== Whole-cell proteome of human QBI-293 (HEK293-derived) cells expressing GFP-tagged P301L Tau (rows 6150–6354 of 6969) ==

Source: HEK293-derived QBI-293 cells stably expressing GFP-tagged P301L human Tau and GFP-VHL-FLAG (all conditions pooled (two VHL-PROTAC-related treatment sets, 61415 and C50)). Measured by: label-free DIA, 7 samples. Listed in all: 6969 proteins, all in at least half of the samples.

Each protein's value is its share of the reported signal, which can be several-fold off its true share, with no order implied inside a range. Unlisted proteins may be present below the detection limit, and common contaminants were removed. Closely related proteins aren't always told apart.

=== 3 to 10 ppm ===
{"Gene": "ABAT", "Accession": "P80404", "Name": "4-aminobutyrate aminotransferase, mitochondrial"}
{"Gene": "ADAMTS1", "Accession": "Q9UHI8", "Name": "A disintegrin and metalloproteinase with thrombospondin motifs 1"}
{"Gene": "ADAT2", "Accession": "Q7Z6V5", "Name": "tRNA-specific adenosine deaminase 2"}
{"Gene": "ADCY9", "Accession": "O60503", "Name": "Adenylate cyclase type 9"}
{"Gene": "AGGF1", "Accession": "Q8N302", "Name": "Angiogenic factor with G patch and FHA domains 1"}
{"Gene": "ALDH1L1", "Accession": "O75891", "Name": "Cytosolic 10-formyltetrahydrofolate dehydrogenase"}
{"Gene": "ALKBH1", "Accession": "Q13686", "Name": "Nucleic acid dioxygenase ALKBH1"}
{"Gene": "ALKBH8", "Accession": "Q96BT7", "Name": "tRNA (carboxymethyluridine(34)-5-O)-methyltransferase ALKBH8"}
{"Gene": "ALX4", "Accession": "Q9H161", "Name": "Homeobox protein aristaless-like 4"}
{"Gene": "AMOTL1", "Accession": "Q8IY63", "Name": "Angiomotin-like protein 1"}
{"Gene": "AMOTL2", "Accession": "Q9Y2J4", "Name": "Angiomotin-like protein 2"}
{"Gene": "ANKRD13A", "Accession": "Q8IZ07", "Name": "Ankyrin repeat domain-containing protein 13A"}
{"Gene": "ANKRD39", "Accession": "Q53RE8", "Name": "Ankyrin repeat domain-containing protein 39"}
{"Gene": "ANTXR1", "Accession": "Q9H6X2", "Name": "Anthrax toxin receptor 1"}
{"Gene": "ARAP3", "Accession": "Q8WWN8", "Name": "Arf-GAP with Rho-GAP domain, ANK repeat and PH domain-containing protein 3"}
{"Gene": "ARHGAP29", "Accession": "Q52LW3", "Name": "Rho GTPase-activating protein 29"}
{"Gene": "ARL16", "Accession": "Q0P5N6", "Name": "ADP-ribosylation factor-like protein 16"}
{"Gene": "ARL5B", "Accession": "Q96KC2", "Name": "ADP-ribosylation factor-like protein 5B"}
{"Gene": "ARV1", "Accession": "Q9H2C2", "Name": "Protein ARV1"}
{"Gene": "ASXL2", "Accession": "Q76L83", "Name": "Putative Polycomb group protein ASXL2"}
{"Gene": "ATP7B", "Accession": "P35670", "Name": "Copper-transporting ATPase 2"}
{"Gene": "ATRIP", "Accession": "Q8WXE1", "Name": "ATR-interacting protein"}
{"Gene": "ATRN", "Accession": "O75882", "Name": "Attractin"}
{"Gene": "BBC3", "Accession": "Q9BXH1", "Name": "Bcl-2-binding component 3, isoforms 1/2"}
{"Gene": "BBS7", "Accession": "Q8IWZ6", "Name": "BBSome complex member BBS7"}
{"Gene": "BICRA", "Accession": "Q9NZM4", "Name": "BRD4-interacting chromatin-remodeling complex-associated protein"}
{"Gene": "BTRC", "Accession": "Q9Y297", "Name": "F-box/WD repeat-containing protein 1A"}
{"Gene": "C1orf50", "Accession": "Q9BV19", "Name": "Uncharacterized protein C1orf50"}
{"Gene": "CACUL1", "Accession": "Q86Y37", "Name": "CDK2-associated and cullin domain-containing protein 1"}
{"Gene": "CASTOR2", "Accession": "A6NHX0", "Name": "Cytosolic arginine sensor for mTORC1 subunit 2"}
{"Gene": "CCDC77", "Accession": "Q9BR77", "Name": "Coiled-coil domain-containing protein 77"}
{"Gene": "CCDC92", "Accession": "Q53HC0", "Name": "Coiled-coil domain-containing protein 92"}
{"Gene": "CCND1", "Accession": "P24385", "Name": "G1/S-specific cyclin-D1"}
{"Gene": "CDC7", "Accession": "O00311", "Name": "Cell division cycle 7-related protein kinase"}
{"Gene": "CDCA2", "Accession": "Q69YH5", "Name": "Cell division cycle-associated protein 2"}
{"Gene": "CDCA7L", "Accession": "Q96GN5", "Name": "Cell division cycle-associated 7-like protein"}
{"Gene": "CELSR2", "Accession": "Q9HCU4", "Name": "Cadherin EGF LAG seven-pass G-type receptor 2"}
{"Gene": "CENPQ", "Accession": "Q7L2Z9", "Name": "Centromere protein Q"}
{"Gene": "CENPS", "Accession": "Q8N2Z9", "Name": "Centromere protein S"}
{"Gene": "CEP192", "Accession": "Q8TEP8", "Name": "Centrosomal protein of 192 kDa"}
{"Gene": "CEP350", "Accession": "Q5VT06", "Name": "Centrosome-associated protein 350"}
{"Gene": "CGNL1", "Accession": "Q0VF96", "Name": "Cingulin-like protein 1"}
{"Gene": "CHIC2", "Accession": "Q9UKJ5", "Name": "Cysteine-rich hydrophobic domain-containing protein 2"}
{"Gene": "CHML", "Accession": "P26374", "Name": "Rab proteins geranylgeranyltransferase component A 2"}
{"Gene": "CHN1", "Accession": "P15882", "Name": "N-chimaerin"}
{"Gene": "CIB1", "Accession": "Q99828", "Name": "Calcium and integrin-binding protein 1"}
{"Gene": "CIBAR1", "Accession": "A1XBS5", "Name": "CBY1-interacting BAR domain-containing protein 1"}
{"Gene": "COX19", "Accession": "Q49B96", "Name": "Cytochrome c oxidase assembly protein COX19"}
{"Gene": "CRYBG3", "Accession": "Q68DQ2", "Name": "Very large A-kinase anchor protein"}
{"Gene": "CSNK1G3", "Accession": "Q9Y6M4", "Name": "Casein kinase I isoform gamma-3"}
{"Gene": "D2HGDH", "Accession": "Q8N465", "Name": "D-2-hydroxyglutarate dehydrogenase, mitochondrial"}
{"Gene": "DACH1", "Accession": "Q9UI36", "Name": "Dachshund homolog 1"}
{"Gene": "DCAF15", "Accession": "Q66K64", "Name": "DDB1- and CUL4-associated factor 15"}
{"Gene": "DCAF6", "Accession": "Q58WW2", "Name": "DDB1- and CUL4-associated factor 6"}
{"Gene": "DIP2A", "Accession": "Q14689", "Name": "Disco-interacting protein 2 homolog A"}
{"Gene": "DLG5", "Accession": "Q8TDM6", "Name": "Disks large homolog 5"}
{"Gene": "DOK1", "Accession": "Q99704", "Name": "Docking protein 1"}
{"Gene": "DTNA", "Accession": "Q9Y4J8", "Name": "Dystrobrevin alpha"}
{"Gene": "DYNC2I1", "Accession": "Q8WVS4", "Name": "Cytoplasmic dynein 2 intermediate chain 1"}
{"Gene": "DYNC2LI1", "Accession": "Q8TCX1", "Name": "Cytoplasmic dynein 2 light intermediate chain 1"}
{"Gene": "E2F4", "Accession": "Q16254", "Name": "Transcription factor E2F4"}
{"Gene": "ELF1", "Accession": "P32519", "Name": "ETS-related transcription factor Elf-1"}
{"Gene": "EMILIN3", "Accession": "Q9NT22", "Name": "EMILIN-3"}
{"Gene": "EPN2", "Accession": "O95208", "Name": "Epsin-2"}
{"Gene": "ERO1B", "Accession": "Q86YB8", "Name": "ERO1-like protein beta"}
{"Gene": "ESPNL", "Accession": "Q6ZVH7", "Name": "Espin-like protein"}
{"Gene": "FAM107B", "Accession": "Q9H098", "Name": "Protein FAM107B"}
{"Gene": "FAM161A", "Accession": "Q3B820", "Name": "Protein FAM161A"}
{"Gene": "FAM234B", "Accession": "A2RU67", "Name": "Protein FAM234B"}
{"Gene": "FAM241A", "Accession": "Q8N8J7", "Name": "Uncharacterized protein FAM241A"}
{"Gene": "FAM3A", "Accession": "P98173", "Name": "Protein FAM3A"}
{"Gene": "FARS2", "Accession": "O95363", "Name": "Phenylalanine--tRNA ligase, mitochondrial"}
{"Gene": "FASTKD1", "Accession": "Q53R41", "Name": "FAST kinase domain-containing protein 1, mitochondrial"}
{"Gene": "FBRSL1", "Accession": "Q9HCM7", "Name": "Fibrosin-1-like protein"}
{"Gene": "FBXO38", "Accession": "Q6PIJ6", "Name": "F-box only protein 38"}
{"Gene": "FBXO45", "Accession": "P0C2W1", "Name": "F-box/SPRY domain-containing protein 1"}
{"Gene": "FBXO46", "Accession": "Q6PJ61", "Name": "F-box only protein 46"}
{"Gene": "FGD1", "Accession": "P98174", "Name": "FYVE, RhoGEF and PH domain-containing protein 1"}
{"Gene": "FKBPL", "Accession": "Q9UIM3", "Name": "FK506-binding protein-like"}
{"Gene": "FOXP4", "Accession": "Q8IVH2", "Name": "Forkhead box protein P4"}
{"Gene": "GAB2", "Accession": "Q9UQC2", "Name": "GRB2-associated-binding protein 2"}
{"Gene": "GALNT3", "Accession": "Q14435", "Name": "Polypeptide N-acetylgalactosaminyltransferase 3"}
{"Gene": "GEN1", "Accession": "Q17RS7", "Name": "Flap endonuclease GEN homolog 1"}
{"Gene": "GGNBP2", "Accession": "Q9H3C7", "Name": "Gametogenetin-binding protein 2"}
{"Gene": "GPATCH1", "Accession": "Q9BRR8", "Name": "G patch domain-containing protein 1"}
{"Gene": "GPBP1", "Accession": "Q86WP2", "Name": "Vasculin"}
{"Gene": "GPRC5C", "Accession": "Q9NQ84", "Name": "G-protein coupled receptor family C group 5 member C"}
{"Gene": "GTF2H1", "Accession": "P32780", "Name": "General transcription factor IIH subunit 1"}
{"Gene": "GUSB", "Accession": "P08236", "Name": "Beta-glucuronidase"}
{"Gene": "HEMK2", "Accession": "Q9Y5N5", "Name": "Methyltransferase HEMK2"}
{"Gene": "HES1", "Accession": "Q14469", "Name": "Transcription factor HES-1"}
{"Gene": "HMGXB4", "Accession": "Q9UGU5", "Name": "HMG domain-containing protein 4"}
{"Gene": "HOOK2", "Accession": "Q96ED9", "Name": "Protein Hook homolog 2"}
{"Gene": "HROB", "Accession": "Q8N3J3", "Name": "Homologous recombination OB-fold protein"}
{"Gene": "HTRA1", "Accession": "Q92743", "Name": "Serine protease HTRA1"}
{"Gene": "IBTK", "Accession": "Q9P2D0", "Name": "Inhibitor of Bruton tyrosine kinase"}
{"Gene": "ICE2", "Accession": "Q659A1", "Name": "Little elongation complex subunit 2"}
{"Gene": "IFT70A", "Accession": "Q86WT1", "Name": "Intraflagellar transport protein 70A"}
{"Gene": "IFT81", "Accession": "Q8WYA0", "Name": "Intraflagellar transport protein 81 homolog"}
{"Gene": "INPP5B", "Accession": "P32019", "Name": "Type II inositol 1,4,5-trisphosphate 5-phosphatase"}
{"Gene": "INTS6", "Accession": "Q9UL03", "Name": "Integrator complex subunit 6"}
{"Gene": "ITPKC", "Accession": "Q96DU7", "Name": "Inositol-trisphosphate 3-kinase C"}
{"Gene": "JUND", "Accession": "P17535", "Name": "Transcription factor JunD"}
{"Gene": "KBTBD4", "Accession": "Q9NVX7", "Name": "Kelch repeat and BTB domain-containing protein 4"}
{"Gene": "KIAA0319L", "Accession": "Q8IZA0", "Name": "Dyslexia-associated protein KIAA0319-like protein"}
{"Gene": "KLHL9/KLHL13", "Accession": "Q9P2J3", "Name": "Kelch-like protein 9"}
{"Gene": "LAMA5", "Accession": "O15230", "Name": "Laminin subunit alpha-5"}
{"Gene": "LAMTOR3", "Accession": "Q9UHA4", "Name": "Ragulator complex protein LAMTOR3"}
{"Gene": "LCMT2", "Accession": "O60294", "Name": "tRNA wybutosine-synthesizing protein 4"}
{"Gene": "LIN9", "Accession": "Q5TKA1", "Name": "Protein lin-9 homolog"}
{"Gene": "LIX1L", "Accession": "Q8IVB5", "Name": "LIX1-like protein"}
{"Gene": "LRIF1", "Accession": "Q5T3J3", "Name": "Ligand-dependent nuclear receptor-interacting factor 1"}
{"Gene": "MAML1", "Accession": "Q92585", "Name": "Mastermind-like protein 1"}
{"Gene": "MBD4", "Accession": "O95243", "Name": "Methyl-CpG-binding domain protein 4"}
{"Gene": "MCL1", "Accession": "Q07820", "Name": "Induced myeloid leukemia cell differentiation protein Mcl-1"}
{"Gene": "MCRS1", "Accession": "Q96EZ8", "Name": "Microspherule protein 1"}
{"Gene": "MDK", "Accession": "P21741", "Name": "Midkine"}
{"Gene": "MEIS1", "Accession": "O00470", "Name": "Homeobox protein Meis1"}
{"Gene": "MET", "Accession": "P08581", "Name": "Hepatocyte growth factor receptor"}
{"Gene": "MKRN1", "Accession": "Q9UHC7", "Name": "E3 ubiquitin-protein ligase makorin-1"}
{"Gene": "MLYCD", "Accession": "O95822", "Name": "Malonyl-CoA decarboxylase, mitochondrial"}
{"Gene": "MMADHC", "Accession": "Q9H3L0", "Name": "Cobalamin trafficking protein CblD"}
{"Gene": "MRPL32", "Accession": "Q9BYC8", "Name": "Large ribosomal subunit protein bL32m"}
{"Gene": "MTUS1", "Accession": "Q9ULD2", "Name": "Microtubule-associated tumor suppressor 1"}
{"Gene": "MTX3", "Accession": "Q5HYI7", "Name": "Metaxin-3"}
{"Gene": "MYO5B", "Accession": "Q9ULV0", "Name": "Unconventional myosin-Vb"}
{"Gene": "MYO5C", "Accession": "Q9NQX4", "Name": "Unconventional myosin-Vc"}
{"Gene": "NAA38", "Accession": "Q9BRA0", "Name": "N-alpha-acetyltransferase 38, NatC auxiliary subunit"}
{"Gene": "NARF", "Accession": "Q9UHQ1", "Name": "Nuclear prelamin A recognition factor"}
{"Gene": "NCK1", "Accession": "P16333", "Name": "SH2/SH3 adapter protein NCK1"}
{"Gene": "NDUFV3", "Accession": "P56181", "Name": "NADH dehydrogenase [ubiquinone] flavoprotein 3, mitochondrial"}
{"Gene": "ODF2", "Accession": "Q5BJF6", "Name": "Outer dense fiber protein 2"}
{"Gene": "OTUD3", "Accession": "Q5T2D3", "Name": "OTU domain-containing protein 3"}
{"Gene": "OXNAD1", "Accession": "Q96HP4", "Name": "Oxidoreductase NAD-binding domain-containing protein 1"}
{"Gene": "P3H2", "Accession": "Q8IVL5", "Name": "Prolyl 3-hydroxylase 2"}
{"Gene": "PARP9", "Accession": "Q8IXQ6", "Name": "Protein mono-ADP-ribosyltransferase PARP9"}
{"Gene": "PDSS2", "Accession": "Q86YH6", "Name": "All trans-polyprenyl-diphosphate synthase PDSS2"}
{"Gene": "PHAF1", "Accession": "Q9BSU1", "Name": "Phagosome assembly factor 1"}
{"Gene": "PHF12", "Accession": "Q96QT6", "Name": "PHD finger protein 12"}
{"Gene": "PIGH", "Accession": "Q14442", "Name": "Phosphatidylinositol N-acetylglucosaminyltransferase subunit H"}
{"Gene": "PIK3CB", "Accession": "P42338", "Name": "Phosphatidylinositol 4,5-bisphosphate 3-kinase catalytic subunit beta isoform"}
{"Gene": "PLD1", "Accession": "Q13393", "Name": "Phospholipase D1"}
{"Gene": "PMS2", "Accession": "P54278", "Name": "Mismatch repair endonuclease PMS2"}
{"Gene": "PNPLA8", "Accession": "Q9NP80", "Name": "Calcium-independent phospholipase A2-gamma"}
{"Gene": "POLR3H", "Accession": "Q9Y535", "Name": "DNA-directed RNA polymerase III subunit RPC8"}
{"Gene": "PPFIA3", "Accession": "O75145", "Name": "Liprin-alpha-3"}
{"Gene": "PPIC", "Accession": "P45877", "Name": "Peptidyl-prolyl cis-trans isomerase C"}
{"Gene": "PPP1R13L", "Accession": "Q8WUF5", "Name": "RelA-associated inhibitor"}
{"Gene": "PRKCZ", "Accession": "Q05513", "Name": "Protein kinase C zeta type"}
{"Gene": "PRR11", "Accession": "Q96HE9", "Name": "Proline-rich protein 11"}
{"Gene": "PSMC3IP", "Accession": "Q9P2W1", "Name": "Homologous-pairing protein 2 homolog"}
{"Gene": "RALGPS2", "Accession": "Q86X27", "Name": "Ras-specific guanine nucleotide-releasing factor RalGPS2"}
{"Gene": "RASA3", "Accession": "Q14644", "Name": "Ras GTPase-activating protein 3"}
{"Gene": "RASEF", "Accession": "Q8IZ41", "Name": "Ras and EF-hand domain-containing protein"}
{"Gene": "RBM23", "Accession": "Q86U06", "Name": "Probable RNA-binding protein 23"}
{"Gene": "RNF149", "Accession": "Q8NC42", "Name": "E3 ubiquitin-protein ligase RNF149"}
{"Gene": "ROBO1", "Accession": "Q9Y6N7", "Name": "Roundabout homolog 1"}
{"Gene": "RPUSD4", "Accession": "Q96CM3", "Name": "Pseudouridylate synthase RPUSD4, mitochondrial"}
{"Gene": "RRN3", "Accession": "Q9NYV6", "Name": "RNA polymerase I-specific transcription initiation factor RRN3"}
{"Gene": "SAMD11", "Accession": "Q96NU1", "Name": "Sterile alpha motif domain-containing protein 11"}
{"Gene": "SENP6", "Accession": "Q9GZR1", "Name": "Sentrin-specific protease 6"}
{"Gene": "SERGEF", "Accession": "Q9UGK8", "Name": "Secretion-regulating guanine nucleotide exchange factor"}
{"Gene": "SH3BGRL2", "Accession": "Q9UJC5", "Name": "SH3 domain-binding glutamic acid-rich-like protein 2"}
{"Gene": "SIPA1L3", "Accession": "O60292", "Name": "Signal-induced proliferation-associated 1-like protein 3"}
{"Gene": "SLC7A2", "Accession": "P52569", "Name": "Cationic amino acid transporter 2"}
{"Gene": "SLMAP", "Accession": "Q14BN4", "Name": "Sarcolemmal membrane-associated protein"}
{"Gene": "SNX8", "Accession": "Q9Y5X2", "Name": "Sorting nexin-8"}
{"Gene": "SUPT20H", "Accession": "Q8NEM7", "Name": "Transcription factor SPT20 homolog"}
{"Gene": "TADA2B", "Accession": "Q86TJ2", "Name": "Transcriptional adapter 2-beta"}
{"Gene": "TAPT1", "Accession": "Q6NXT6", "Name": "Transmembrane anterior posterior transformation protein 1 homolog"}
{"Gene": "TDRP", "Accession": "Q86YL5", "Name": "Testis development-related protein"}
{"Gene": "TEFM", "Accession": "Q96QE5", "Name": "Transcription elongation factor, mitochondrial"}
{"Gene": "TGFBRAP1", "Accession": "Q8WUH2", "Name": "Transforming growth factor-beta receptor-associated protein 1"}
{"Gene": "TGM2", "Accession": "P21980", "Name": "Protein-glutamine gamma-glutamyltransferase 2"}
{"Gene": "THBS4", "Accession": "P35443", "Name": "Thrombospondin-4"}
{"Gene": "TM7SF2", "Accession": "O76062", "Name": "Delta(14)-sterol reductase TM7SF2"}
{"Gene": "TMCC3", "Accession": "Q9ULS5", "Name": "Transmembrane and coiled-coil domain protein 3"}
{"Gene": "TMEM259", "Accession": "Q4ZIN3", "Name": "Membralin"}
{"Gene": "TMOD1", "Accession": "P28289", "Name": "Tropomodulin-1"}
{"Gene": "TRAPPC9", "Accession": "Q96Q05", "Name": "Trafficking protein particle complex subunit 9"}
{"Gene": "TRIM41", "Accession": "Q8WV44", "Name": "E3 ubiquitin-protein ligase TRIM41"}
{"Gene": "TSC1", "Accession": "Q92574", "Name": "Hamartin"}
{"Gene": "TTC14", "Accession": "Q96N46", "Name": "Tetratricopeptide repeat protein 14"}
{"Gene": "TTC21B", "Accession": "Q7Z4L5", "Name": "Tetratricopeptide repeat protein 21B"}
{"Gene": "TYW3", "Accession": "Q6IPR3", "Name": "tRNA wybutosine-synthesizing protein 3 homolog"}
{"Gene": "UBE2F", "Accession": "Q969M7", "Name": "NEDD8-conjugating enzyme UBE2F"}
{"Gene": "USF2", "Accession": "Q15853", "Name": "Upstream stimulatory factor 2"}
{"Gene": "USP28", "Accession": "Q96RU2", "Name": "Ubiquitin carboxyl-terminal hydrolase 28"}
{"Gene": "VPS13D", "Accession": "Q5THJ4", "Name": "Intermembrane lipid transfer protein VPS13D"}
{"Gene": "VPS37A", "Accession": "Q8NEZ2", "Name": "Vacuolar protein sorting-associated protein 37A"}
{"Gene": "WDSUB1", "Accession": "Q8N9V3", "Name": "WD repeat, SAM and U-box domain-containing protein 1"}
{"Gene": "XPR1", "Accession": "Q9UBH6", "Name": "Solute carrier family 53 member 1"}
{"Gene": "XYLT2", "Accession": "Q9H1B5", "Name": "Xylosyltransferase 2"}
{"Gene": "ZBTB14", "Accession": "O43829", "Name": "Zinc finger and BTB domain-containing protein 14"}
{"Gene": "ZC3H8", "Accession": "Q8N5P1", "Name": "Zinc finger CCCH domain-containing protein 8"}
{"Gene": "ZDHHC17", "Accession": "Q8IUH5", "Name": "Palmitoyltransferase ZDHHC17"}
{"Gene": "ZMYM1", "Accession": "Q5SVZ6", "Name": "Zinc finger MYM-type protein 1"}
{"Gene": "ZNF217", "Accession": "O75362", "Name": "Zinc finger protein 217"}
{"Gene": "ZNF398", "Accession": "Q8TD17", "Name": "Zinc finger protein 398"}
{"Gene": "ZNF451", "Accession": "Q9Y4E5", "Name": "E3 SUMO-protein ligase ZNF451"}
{"Gene": "ZNF483", "Accession": "Q8TF39", "Name": "Zinc finger protein 483"}
{"Gene": "ZNF503", "Accession": "Q96F45", "Name": "Zinc finger protein 503"}
{"Gene": "ZNF609", "Accession": "O15014", "Name": "Zinc finger protein 609"}
{"Gene": "ZNF646", "Accession": "O15015", "Name": "Zinc finger protein 646"}
{"Gene": "ZNF791", "Accession": "Q3KP31", "Name": "Zinc finger protein 791"}